Title: Protein O-linked-mannose beta-1,2-N-acetylglucosaminyltransferase (POMGNT1) in Macaca mulatta

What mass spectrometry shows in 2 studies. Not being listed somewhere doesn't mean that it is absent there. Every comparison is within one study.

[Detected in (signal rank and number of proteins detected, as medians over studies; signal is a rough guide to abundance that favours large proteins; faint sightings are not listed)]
- cerebrospinal fluid [#430 of 750 (1 study)]
- pituitary gland [#3000 of 7200 (1 study)]
- adrenal gland [#4000 of 7100 (1 study)]